== Ipo13 (Importin-13) in Mus musculus [Q8K0C1] ==

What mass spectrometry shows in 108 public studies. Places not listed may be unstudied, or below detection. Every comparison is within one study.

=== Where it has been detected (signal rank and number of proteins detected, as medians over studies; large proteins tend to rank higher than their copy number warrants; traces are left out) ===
  podocytes	rank 2400 of 7400 (1 study)
  NIH-3T3 cells	rank 2100 of 4900 (5 studies, 410 to 4400)
  B16-F10 cells	rank 2600 of 7400 (1 study)
  lens fiber cells	rank 1600 of 2400 (1 study)
  MH22a cells	rank 2700 of 6300 (1 study)
  retina	rank 3100 of 7300 (3 studies, 2900 to 4100)
  testis	rank 3000 of 6800 (4 studies, 2400 to 4000)
  B16 cells	rank 2700 of 5600 (1 study)
  cortex	rank 3100 of 6700 (1 study)
  immortalized bone marrow-derived macrophages	rank 2800 of 5700 (2 studies, 1700 to 4000)
  activated CD4+ T cells	rank 2500 of 4400 (1 study)
  skeletal muscle	rank 3100 of 6600 (2 studies)
  striatum	rank 3200 of 7000 (2 studies, 2400 to 4000)
  embryo head	rank 3300 of 7400 (1 study)
  midbrain	rank 2800 of 5100 (1 study)
  cortical neurons	rank 3000 of 5500 (3 studies, 2600 to 5100)
  cortical astrocytes	rank 3300 of 6500 (1 study)
  Pfa1 cells	rank 2600 of 4100 (1 study)
  naive CD4+ T cells	rank 2900 of 4500 (1 study)
  round spermatids	rank 3400 of 6100 (2 studies, 3300 to 3500)
  NSC-34 cells	rank 3500 of 6300 (1 study)
  MutuDC cells	rank 3500 of 6400 (1 study)
  spinal cord stem cell cultures	rank 3100 of 4900 (1 study)
  neocortex	rank 3200 of 5100 (1 study)
  microglia	rank 3800 of 7000 (3 studies, 3500 to 4100)
  colon	rank 4400 of 9400 (2 studies, 2900 to 6000)
  fibroblasts	rank 3700 of 6400 (2 studies, 2700 to 4800)
  pericytes	rank 3400 of 5000 (1 study)
  N9 microglia	rank 3800 of 6300 (1 study)
  embryonic stem cells	rank 4000 of 7200 (3 studies, 3800 to 4400)
  preosteoclasts	rank 3600 of 5600 (1 study)
  CD8+ T cells	rank 4100 of 7100 (2 studies, 3600 to 4600)
  hepatoma cells	rank 4600 of 8600 (1 study)
  embryonic fibroblasts	rank 4200 of 6900 (9 studies, middle half 3500 to 4400)
  IMG microglial cells	rank 4500 of 7700 (2 studies, 4100 to 4800)
  diaphragm	rank 4000 of 6100 (1 study)
  bone marrow-derived macrophages	rank 4600 of 8000 (2 studies, 4000 to 5200)
  LM3 cells	rank 3900 of 5800 (1 study)
  ML-1 cells	rank 4400 of 7100 (1 study)
  somites	rank 4500 of 7500 (1 study)
  hippocampus	rank 4600 of 7700 (3 studies, 3200 to 5600)
  lung fibroblasts	rank 4400 of 7100 (1 study)
  anterior presomitic mesoderm	rank 4600 of 7500 (1 study)
  RAW264.7 cells	rank 4200 of 6200 (1 study)
  lung	rank 5000 of 8800 (4 studies, 4000 to 5900)
  B cells	rank 4500 of 7000 (2 studies, 4100 to 4900)
  bone marrow inflammatory monocytes	rank 4400 of 6700 (1 study)
  BV-2 cells	rank 4600 of 7100 (2 studies, 4000 to 5100)
  activated B cells	rank 4800 of 7800 (2 studies, 4600 to 4900)
  spinal cord macrophages	rank 5000 of 8400 (1 study)
  primary neurons	rank 5300 of 9200 (1 study)
  spermatocytes	rank 4600 of 7000 (1 study)
  spermatogonia	rank 4700 of 7300 (1 study)
  CD4+ T cells	rank 4800 of 7100 (3 studies, 1500 to 4900)
  muscle stem cells	rank 4700 of 6900 (1 study)
  hippocampal neurons	rank 5000 of 8000 (1 study)
  brain	rank 4700 of 6900 (7 studies, 3500 to 5500)
  visceral adipose tissue	rank 5400 of 8700 (1 study)
  liver	rank 5700 of 9600 (2 studies, 4600 to 6800)
  subcutaneous adipose tissue	rank 5500 of 8700 (1 study)
  stomach	rank 5300 of 7700 (1 study)
  cerebral cortex	rank 5800 of 8600 (1 study)
  glomeruli	rank 6200 of 9700 (1 study)
  thalamus	rank 6000 of 8800 (1 study)
  dorsal root ganglion	rank 6000 of 8800 (2 studies, 5500 to 6600)
  kidney	rank 6900 of 11000 (1 study)

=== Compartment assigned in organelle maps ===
  cytoplasm	liver

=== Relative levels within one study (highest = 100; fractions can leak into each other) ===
  microglia 100, BV-2 cells 42, cultured microglia 27
  fractions of neural stem cells: cytosol 100, whole 62, nucleus 17

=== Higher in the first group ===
  24 h of epiblast-like cell induction vs untreated — mouse embryonic stem cells (E14TG2a) differentiated towards epiblast-like cells — 1.6× (n=4)
  48 h of epiblast-like cell induction vs untreated — mouse embryonic stem cells (E14TG2a) differentiated towards epiblast-like cells — 2.7× (n=4)
  72 h of epiblast-like cell induction vs untreated — mouse embryonic stem cells (E14TG2a) differentiated towards epiblast-like cells — 1.9× (n=4)
  medium from Atg7 knockout adipocytes vs medium from wild type adipocytes, both on high-fat diet — medium conditioned for 24 h by gonadal white adipose tissue adipocytes from high-fat-diet-fed mice — 1.7× (n=4)
  LPS (24 h) vs untreated — immortalized mouse macrophages (wild type) — 1.9× (n=3)
  hepatocyte-specific Atg7 knockout vs control — cytoplasmic fraction of livers from 3-month-old C57BL/6 mice — 2.3×
  Neisseria OMVs (50 µg/mL, 24 h) vs PBS — mouse macrophages in culture — 1.7× (n=3)
  IgE and IL-33 vs untreated — cultured primary mouse mast cells — quantified only in IgE + IL-33 (n=4)
  IL-4 and IL-33 vs untreated — cultured primary mouse mast cells — quantified only in IL-4 + IL-33 (n=4)
  zygotene vs leptotene spermatocytes — sorted male germ cells from mouse testis — 1.6× (n=3)

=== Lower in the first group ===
  activated vs naive — primary B cells from mouse lymph nodes — 3.2× (n=3)
  anti-CD40 (40 h) vs naive — B cells purified from lymph nodes of adult C57BL/6 mice — 1.9× (n=3)
  anti-CD40 + IL-4 (40 h) vs naive — B cells purified from lymph nodes of adult C57BL/6 mice — 1.6× (n=3)
  anti-IgM (40 h) vs naive — B cells purified from lymph nodes of adult C57BL/6 mice — 4.3× (n=3)
  anti-IgM + anti-CD40 (40 h) vs naive — B cells purified from lymph nodes of adult C57BL/6 mice — 2.9× (n=3); this study has 2 more such comparisons
  CRM12 C. rodentium-attached cells (6 dpi) vs uninfected — EpCAM+ colonic epithelial cells sorted from distal colon of C57BL/6 mice — 1.4× (n=3)
  MG132 (9 h) vs untreated (9 h) — cultured early preimplantation embryos of mice — 4.7× (n=2)
  osmotic stress (sucrose 450 mosm/L, 24 h) vs control medium, both mock transfected — mouse embryonic fibroblast (MEF) cells — 3× (n=5)
  cycloheximide vs control — mouse NIH/3T3 fibroblasts — 1.6× (n=4)
  Mov10l1 conditional knockout vs littermate control — testes of adult mice — 2.8× (n=5)

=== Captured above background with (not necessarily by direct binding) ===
  Homer1 intrabody-TurboID vs control TurboID — biotinylated proteins captured from hippocampal CA1 pyramidal neurons of mice — 5.2× (n=4)

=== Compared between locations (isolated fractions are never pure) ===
  nucleus vs whole cell input — mouse neural stem cells — 3.3× lower (n=4)
  nucleus vs cytosol — mouse neural stem cells — 5.4× lower (n=4)